== Homo sapiens Cytochrome P450 2C8 (CYP2C8) ==

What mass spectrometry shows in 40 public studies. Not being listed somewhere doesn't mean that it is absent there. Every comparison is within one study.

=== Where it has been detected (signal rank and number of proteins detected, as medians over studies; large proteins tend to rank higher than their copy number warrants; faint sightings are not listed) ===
hepatocytes — rank 150 of 3500 (7 studies, 120 to 240)
liver — rank 220 of 4700 (21 studies, middle half 200 to 330)
primary hepatocytes — rank 350 of 4900 (3 studies, 260 to 390)
hepatocyte spheroids — rank 400 of 3200 (3 studies, 340 to 480)
liver spheroids — rank 440 of 3700 (2 studies, 180 to 690)
liver microtissues — rank 320 of 1300 (1 study)
metastatic pancreatic ductal adenocarcinoma tumor — rank 1200 of 7000 (1 study)
HepaRG cells — rank 1300 of 2200 (2 studies, 1200 to 1400)
tumor-associated macrophages — rank 1900 of 4700 (2 studies, 1400 to 2500)
bile duct — rank 2400 of 4600 (1 study)
pancreas — rank 3400 of 6200 (1 study)

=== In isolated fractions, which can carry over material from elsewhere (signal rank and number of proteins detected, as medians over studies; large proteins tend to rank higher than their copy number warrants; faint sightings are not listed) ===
liver, microsomes — rank 30 of 3800 (1 study)
liver, low-speed pellet — rank 160 of 3600 (1 study)
liver, RIPA-soluble fraction — rank 240 of 2200 (1 study)

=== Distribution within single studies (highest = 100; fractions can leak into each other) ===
hepatocytes 100, Kupffer cells 4

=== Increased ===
fresh-frozen tumour tissue from patients with liver or bile duct cancers; hepatocellular carcinoma vs intrahepatic cholangiocarcinoma on normal liver: 13x (n=6)

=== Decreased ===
differentiated human HepaRG liver cells; 10 µM tebufenpyrad vs DMSO control, 24 h: 1.7x (n=3)
differentiated human HepaRG hepatocyte-like cells; middle-dose deoxynivalenol vs DMSO vehicle: 2.2x (n=4)
differentiated human HepaRG hepatocyte-like cells; high-dose deoxynivalenol vs DMSO vehicle: 3.3x (n=4)
liver tissue from patients with hepatocellular carcinoma; hepatocellular carcinoma tumor vs adjacent non-tumor tissue: 7.8x (n=124)
liver tissue of hepatocellular carcinoma patients; hepatocellular carcinoma tumor vs matched adjacent non-tumor tissue: 8.7x (n=8)
formalin-fixed paraffin-embedded liver tissue from patients with hepatocellular carcinoma; lymphocyte-rich hepatocellular carcinoma vs adjacent normal tissue: 2.5x (n=13)
immune cell-depleted cell pellets (tumor, hepatocyte and stromal cells) from liver tissue of patients with hepatocellular carcinoma; hepatocellular carcinoma tumor vs adjacent non-tumorous liver: 4x (n=29)
RIPA-soluble protein fraction of human liver tissue; severe alcohol-related hepatitis vs healthy liver: 12x (n=11)
RIPA-soluble protein fraction of human liver tissue; severe alcohol-related hepatitis vs alcohol-related cirrhosis: 7.2x (n=12)
RIPA-insoluble protein fraction of human liver tissue; severe alcohol-related hepatitis vs alcohol-related cirrhosis: 3.2x (n=11)

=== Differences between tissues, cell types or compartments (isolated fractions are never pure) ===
Homo sapiens; hepatic stellate cells vs hepatocytes: quantified only in Hepatocytes (n=3)
Homo sapiens; liver sinusoidal endothelial cells vs hepatocytes: quantified only in Hepatocytes (n=3)